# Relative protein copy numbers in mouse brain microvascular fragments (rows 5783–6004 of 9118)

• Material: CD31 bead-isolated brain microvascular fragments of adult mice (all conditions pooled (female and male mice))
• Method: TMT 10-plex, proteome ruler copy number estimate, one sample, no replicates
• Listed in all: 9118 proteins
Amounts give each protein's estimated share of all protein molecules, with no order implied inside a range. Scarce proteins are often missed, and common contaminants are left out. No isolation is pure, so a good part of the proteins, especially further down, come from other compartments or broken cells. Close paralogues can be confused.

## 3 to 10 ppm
• 1700066M21Rik Mitochondrial protein C2orf69 homolog [Q9D9H8]
• 2310061I04Rik RIKEN cDNA 2310061I04 gene [ENSMUSP00000050693.9]
• Aacs Acetoacetyl-CoA synthetase [Q9D2R0]
• Actr5 ARP5 actin-related protein 5 [ENSMUSP00000046658.9]
• Adcy6 adenylate cyclase 6 [ENSMUSP00000154421.2]
• Adgrf5 Adhesion G protein-coupled receptor F5 [G5E8Q8]
• Adipor1 Adiponectin receptor protein 1 [Q91VH1]
• Adprm Manganese-dependent ADP-ribose/CDP-alcohol diphosphatase [Q99KS6]
• Aftph Aftiphilin [Q80WT5]
• Ahcyl2 Putative adenosylhomocysteinase 3 [Q68FL4]
• Aldoa aldolase A, fructose-bisphosphate [ENSMUSP00000084846.5]
• Ankib1 Ankyrin repeat and IBR domain-containing protein 1 [Q6ZPS6]
• Ankle2 Ankyrin repeat and LEM domain-containing protein 2 [Q6P1H6]
• Ankrd28 Serine/threonine-protein phosphatase 6 regulatory ankyrin repeat subunit A [Q505D1]
• Ap3b2 AP-3 complex subunit beta-2 [Q9JME5]
• Apoa4 Apolipoprotein A-IV [P06728]
• Arhgef18 Rho guanine nucleotide exchange factor 18 [Q6P9R4]
• Arid4a AT-rich interactive domain-containing protein 4A [F8VPQ2]
• Atg9a Autophagy-related protein 9A [Q68FE2]
• Baiap2l1 BAR/IMD domain-containing adapter protein 2-like 1 [Q9DBJ3]
• Baz2a bromodomain adjacent to zinc finger domain, 2A [ENSMUSP00000044359.9]
• Bcar3 Breast cancer anti-estrogen resistance protein 3 homolog [Q9QZK2]
• Ca8 Carbonic anhydrase-related protein [P28651]
• Ccdc186 Coiled-coil domain-containing protein 186 [Q8C9S4]
• Cdkn2c Cyclin-dependent kinase 4 inhibitor C [Q60772]
• Chd8 Chromodomain-helicase-DNA-binding protein 8 [Q09XV5]
• Clp1 Polyribonucleotide 5'-hydroxyl-kinase Clp1 [Q99LI9]
• Cluap1 Clusterin-associated protein 1 [Q8R3P7]
• Csnk1g1 casein kinase 1, gamma 1 [ENSMUSP00000145938.2]
• Csnk1g2 Casein kinase I isoform gamma-2 [Q8BVP5]
• Csnk1g3 casein kinase 1, gamma 3 [ENSMUSP00000158175.2]
• Ctu1 Cytoplasmic tRNA 2-thiolation protein 1 [Q99J10]
• Cuedc2 CUE domain-containing protein 2 [Q9CXX9]
• Cwc25 Pre-mRNA-splicing factor CWC25 homolog [Q9DBF7]
• Cygb Cytoglobin [Q9CX80]
• Cyp46a1 Cholesterol 24-hydroxylase [Q9WVK8]
• Dars2 Aspartate--tRNA ligase, mitochondrial [Q8BIP0]
• Dcun1d1 DCN1-like protein 1 [Q9QZ73]
• Dennd1a DENN domain-containing protein 1A [Q8K382]
• Dennd5a DENN domain-containing protein 5A [Q6PAL8]
• Derl1 Derlin-1 [Q99J56]
• Dhx32 DEAH (Asp-Glu-Ala-His) box polypeptide 32 [ENSMUSP00000101745.2]
• Dmac2l ATP synthase subunit s, mitochondrial [Q9CRA7]
• Dmd Dystrophin [P11531]
• Dusp14 Dual specificity protein phosphatase 14 [Q9JLY7]
• Dync2li1 Cytoplasmic dynein 2 light intermediate chain 1 [Q8K0T2]
• Ears2 Nondiscriminating glutamyl-tRNA synthetase EARS2, mitochondrial [Q9CXJ1]
• Eef2k Eukaryotic elongation factor 2 kinase [O08796]
• Elf2 ETS-related transcription factor Elf-2 [Q9JHC9]
• Erbb2 Receptor tyrosine-protein kinase erbB-2 [P70424]
• Eya3 Protein phosphatase EYA3 [P97480]
• Fbxl17 F-box/LRR-repeat protein 17 [Q9QZN1]
• Flt4 Vascular endothelial growth factor receptor 3 [P35917]
• Fndc3a fibronectin type III domain containing 3A [ENSMUSP00000124218.2]
• Ftsj1 tRNA (cytidine(32)/guanosine(34)-2'-O)-methyltransferase [Q8CBC7]
• Gabpb2 GA-binding protein subunit beta-2 [P81069]
• Galnt11 Polypeptide N-acetylgalactosaminyltransferase 11 [Q921L8]
• Galnt4 Polypeptide N-acetylgalactosaminyltransferase 4 [O08832]
• Gas6 Growth arrest-specific protein 6 [Q61592]
• Gemin5 gem nuclear organelle associated protein 5 [ENSMUSP00000099772.3]
• Ggh Gamma-glutamyl hydrolase [Q9Z0L8]
• Ggt7 Glutathione hydrolase 7 [Q99JP7]
• Gja5 Gap junction alpha-5 protein [Q01231]
• Gjc1 Gap junction gamma-1 protein [P28229]
• Gkap1 G kinase-anchoring protein 1 [Q9JMB0]
• Glce D-glucuronyl C5-epimerase [Q9EPS3]
• Golga1 Golgin subfamily A member 1 [Q9CW79]
• Grwd1 Glutamate-rich WD repeat-containing protein 1 [Q810D6]
• H2ac12 Histone H2A type 1-H [Q8CGP6]
• Hdac7 histone deacetylase 7 [ENSMUSP00000112446.2]
• Heatr3 HEAT repeat-containing protein 3 [Q8BQM4]
• Heatr5a HEAT repeat-containing protein 5A [Q5PRF0]
• Heph Hephaestin [Q9Z0Z4]
• Hk3 hexokinase 3 [ENSMUSP00000115227.2]
• Huwe1 E3 ubiquitin-protein ligase HUWE1 [Q7TMY8]
• Ints10 integrator complex subunit 10 [ENSMUSP00000105870.2]
• Josd1 Josephin-1 [Q9DBJ6]
• Kctd16 BTB/POZ domain-containing protein KCTD16 [Q5DTY9]
• Kiaa2013 Uncharacterized protein KIAA2013 [Q91X21]
• Klhdc4 kelch domain containing 4 [ENSMUSP00000134361.2]
• Kmt2a Histone-lysine N-methyltransferase 2A [P55200]
• Lair1 Leukocyte-associated immunoglobulin-like receptor 1 [Q8BG84]
• Lancl3 LanC-like protein 3 [Q8CD19]
• Lin54 Protein lin-54 homolog [Q571G4]
• Llgl2 LLGL scribble cell polarity complex component 2 [Q3TJ91]
• Lmf1 lipase maturation factor 1 [ENSMUSP00000066682.9]
• Lrrc8b Volume-regulated anion channel subunit LRRC8B [Q5DU41]
• Luc7l2 Putative RNA-binding protein Luc7-like 2 [Q7TNC4]
• Mak16 Protein MAK16 homolog [Q8BGS0]
• Map1a Microtubule-associated protein 1A [Q9QYR6]
• Map2k5 Dual specificity mitogen-activated protein kinase kinase 5 [Q9WVS7]
• Mark1 Serine/threonine-protein kinase MARK1 [Q8VHJ5]
• Mbnl1 muscleblind like splicing factor 1 [ENSMUSP00000141954.2]
• Med16 Mediator of RNA polymerase II transcription subunit 16 [Q6PGF3]
• Megf9 Multiple epidermal growth factor-like domains protein 9 [Q8BH27]
• Mettl15 12S rRNA N(4)-cytidine methyltransferase METTL15 [Q9DCL4]
• Micu3 Calcium uptake protein 3, mitochondrial [Q9CTY5]
• Mitd1 MIT domain-containing protein 1 [Q8VDV8]
• Mmtag2 Multiple myeloma tumor-associated protein 2 homolog [Q99LX5]
• Mocs2 molybdenum cofactor synthesis 2 [ENSMUSP00000015680.5]
• Morc2a ATPase MORC2A [Q69ZX6]
• Mpo Myeloperoxidase [P11247]
• Mrpl42 Large ribosomal subunit protein mL42 [Q9CPV3]
• Mrpl43 mitochondrial ribosomal protein L43 [ENSMUSP00000095322.3]
• Mtfr1l Mitochondrial fission regulator 1-like [Q9CWE0]
• Mycbp2 MYC binding protein 2, E3 ubiquitin protein ligase [ENSMUSP00000124601.2]
• Myct1 Myc target protein 1 [Q8R411]
• Mysm1 Deubiquitinase MYSM1 [Q69Z66]
• N4bp3 NEDD4-binding protein 3 [Q8C7U1]
• Naa16 N-alpha-acetyltransferase 16, NatA auxiliary subunit [Q9DBB4]
• Nbas neuroblastoma amplified sequence [ENSMUSP00000036082.9]
• Ncan neurocan [ENSMUSP00000002412.9]
• Ndel1 Nuclear distribution protein nudE-like 1 [Q9ERR1]
• Nefl Neurofilament light polypeptide [P08551]
• Nek3 NIMA (never in mitosis gene a)-related expressed kinase 3 [ENSMUSP00000033865.10]
• Nmnat3 Nicotinamide/nicotinic acid mononucleotide adenylyltransferase 3 [Q99JR6]
• Nr1d1 Nuclear receptor subfamily 1 group D member 1 [Q3UV55]
• Nr2c2 Nuclear receptor subfamily 2 group C member 2 [P49117]
• Nsmce2 E3 SUMO-protein ligase NSE2 [Q91VT1]
• Nsmce4a NSE4 homolog A, SMC5-SMC6 complex component [ENSMUSP00000125300.2]
• Ntpcr nucleoside-triphosphatase, cancer-related [ENSMUSP00000115996.2]
• Ogfrl1 Opioid growth factor receptor-like protein 1 [Q8VE52]
• Olfml3 olfactomedin-like 3 [ENSMUSP00000029440.9]
• P3h4 Endoplasmic reticulum protein SC65 [Q8K2B0]
• Pam peptidylglycine alpha-amidating monooxygenase [ENSMUSP00000095228.4]
• Pex10 Peroxisome biogenesis factor 10 [B1AUE5]
• Pex12 Peroxisome assembly protein 12 [Q8VC48]
• Pfdn6 prefoldin subunit 6 [ENSMUSP00000156997.2]
• Pgap3 GPI-specific phospholipase A2-like PGAP3 [A2A559]
• Phkg1 Phosphorylase b kinase gamma catalytic chain, skeletal muscle/heart isoform [P07934]
• Phkg2 Phosphorylase b kinase gamma catalytic chain, liver/testis isoform [Q9DB30]
• Phyh Phytanoyl-CoA dioxygenase, peroxisomal [O35386]
• Pkd2 Polycystin-2 [O35245]
• Plxna1 plexin A1 [ENSMUSP00000063066.6]
• Plxnd1 Plexin-D1 [Q3UH93]
• Pno1 RNA-binding protein PNO1 [Q9CPS7]
• Pnpla2 Patatin-like phospholipase domain-containing protein 2 [Q8BJ56]
• Polr1f DNA-directed RNA polymerase I subunit RPA43 [Q78WZ7]
• Polr3c DNA-directed RNA polymerase III subunit RPC3 [Q9D483]
• Pomgnt1 Protein O-linked-mannose beta-1,2-N-acetylglucosaminyltransferase 1 [Q91X88]
• Pomgnt2 Protein O-linked-mannose beta-1,4-N-acetylglucosaminyltransferase 2 [Q8BW41]
• Ppfibp2 Liprin-beta-2 [O35711]
• Ppp1r9a protein phosphatase 1, regulatory subunit 9A [ENSMUSP00000135485.2]
• Ppp4r1 protein phosphatase 4, regulatory subunit 1 [ENSMUSP00000124690.2]
• Prkci Protein kinase C iota type [Q62074]
• Prkdc DNA-dependent protein kinase catalytic subunit [P97313]
• Prmt3 Protein arginine N-methyltransferase 3 [Q922H1]
• Proc Vitamin K-dependent protein C [P33587]
• Prrc2a Protein PRRC2A [Q7TSC1]
• Ptk2b PTK2 protein tyrosine kinase 2 beta [ENSMUSP00000106750.2]
• Ptpn14 Tyrosine-protein phosphatase non-receptor type 14 [Q62130]
• Ptpn5 Tyrosine-protein phosphatase non-receptor type 5 [P54830]
• Ptpre Receptor-type tyrosine-protein phosphatase epsilon [P49446]
• Ptprn protein tyrosine phosphatase, receptor type, N [ENSMUSP00000027404.6]
• Purg Purine-rich element-binding protein gamma [Q8R4E6]
• Rab27b Ras-related protein Rab-27B [Q99P58]
• Rabgap1l Rab GTPase-activating protein 1-like [A6H6A9]
• Raph1 Ras association (RalGDS/AF-6) and pleckstrin homology domains 1 [ENSMUSP00000121023.3]
• Rasl12 Ras-like protein family member 12 [Q08AT1]
• Rbm6 RNA binding motif protein 6 [ENSMUSP00000138400.2]
• Rem1 GTP-binding protein REM 1 [O35929]
• Rerg Ras-related and estrogen-regulated growth inhibitor [Q8R367]
• Rgl2 Ral guanine nucleotide dissociation stimulator-like 2 [Q61193]
• Rgs12 Regulator of G-protein signaling 12 [Q8CGE9]
• Rnf146 ring finger protein 146 [ENSMUSP00000124814.2]
• Rttn Rotatin [Q8R4Y8]
• Sars2 Serine--tRNA ligase, mitochondrial [Q9JJL8]
• Sclt1 Sodium channel and clathrin linker 1 [G5E861]
• Sec22a SEC22 homolog A, vesicle trafficking protein [ENSMUSP00000155996.2]
• Serpini1 Neuroserpin [O35684]
• Sfmbt1 Scm-like with four mbt domains 1 [ENSMUSP00000154646.2]
• Sfswap Splicing factor, suppressor of white-apricot homolog [Q3USH5]
• Sh3tc1 SH3 domain and tetratricopeptide repeats 1 [ENSMUSP00000070610.8]
• Shb SH2 domain-containing adapter protein B [Q6PD21]
• Shc1 SHC-transforming protein 1 [P98083]
• Slc22a4 Solute carrier family 22 member 4 [Q9Z306]
• Slc27a3 solute carrier family 27 (fatty acid transporter), member 3 [ENSMUSP00000029541.6]
• Slc35b2 Adenosine 3'-phospho 5'-phosphosulfate transporter 1 [Q91ZN5]
• Slc38a1 Sodium-coupled neutral amino acid symporter 1 [Q8K2P7]
• Smpdl3a Cyclic GMP-AMP phosphodiesterase SMPDL3A [P70158]
• Smyd5 Protein-lysine N-trimethyltransferase SMYD5 [Q3TYX3]
• Snx13 Sorting nexin-13 [Q6PHS6]
• Snx15 sorting nexin 15 [ENSMUSP00000158383.2]
• Sox13 SRY (sex determining region Y)-box 13 [ENSMUSP00000122980.2]
• Spast spastin [ENSMUSP00000153469.2]
• Spen spen family transcription repressor [ENSMUSP00000077925.4]
• Sptb spectrin beta, erythrocytic [ENSMUSP00000021458.7]
• Sqle Squalene monooxygenase [P52019]
• Stambp STAM-binding protein [Q9CQ26]
• Taf8 Transcription initiation factor TFIID subunit 8 [Q9EQH4]
• Tbc1d2b TBC1 domain family member 2B [Q3U0J8]
• Tbx3 T-box transcription factor TBX3 [P70324]
• Tfb1m Dimethyladenosine transferase 1, mitochondrial [Q8JZM0]
• Tfdp2 transcription factor Dp 2 [ENSMUSP00000139926.2]
• Thumpd2 THUMP domain containing 2 [ENSMUSP00000157154.2]
• Tmem231 Transmembrane protein 231 [Q3U284]
• Tmod2 Tropomodulin-2 [Q9JKK7]
• Tp53bp1 TP53-binding protein 1 [P70399]
• Tpbg Trophoblast glycoprotein [Q9Z0L0]
• Trappc10 Trafficking protein particle complex subunit 10 [Q3TLI0]
• Trnau1ap tRNA selenocysteine 1-associated protein 1 [Q80VC6]
• Trpc4ap Short transient receptor potential channel 4-associated protein [Q9JLV2]
• Tsc22d2 TSC22 domain family protein 2 [E9Q7M2]
• Ttyh3 Protein tweety homolog 3 [Q6P5F7]
• Tub tubby bipartite transcription factor [ENSMUSP00000113580.2]
• Txnip Thioredoxin-interacting protein [Q8BG60]
• Ubr4 E3 ubiquitin-protein ligase UBR4 [A2AN08]
• Vrk2 Serine/threonine-protein kinase VRK2 [Q8BN21]
• Wdr20 WD repeat domain 20 [ENSMUSP00000093059.3]
• Wdr33 pre-mRNA 3' end processing protein WDR33 [Q8K4P0]
• Wdr4 WD repeat domain 4 [ENSMUSP00000157778.2]
• Wdr74 WD repeat domain 74 [ENSMUSP00000147765.2]
• Wwc2 Protein WWC2 [Q6NXJ0]
• Yipf1 Yip1 domain family, member 1 [ENSMUSP00000114898.2]
• Zbtb20 Zinc finger and BTB domain-containing protein 20 [Q8K0L9]
• Zbtb39 zinc finger and BTB domain containing 39 [ENSMUSP00000052717.8]
• Zfp37 zinc finger protein 37 [ENSMUSP00000152266.2]
• Zfyve1 Zinc finger FYVE domain-containing protein 1 [Q810J8]
• Zhx3 Zinc fingers and homeoboxes protein 3 [Q8C0Q2]
• Zmym2 Zinc finger MYM-type protein 2 [Q9CU65]
• Zmym4 Zinc finger MYM-type protein 4 [A2A791]
• Zwint Outer kinetochore KNL1 complex subunit ZWINT [Q9CQU5]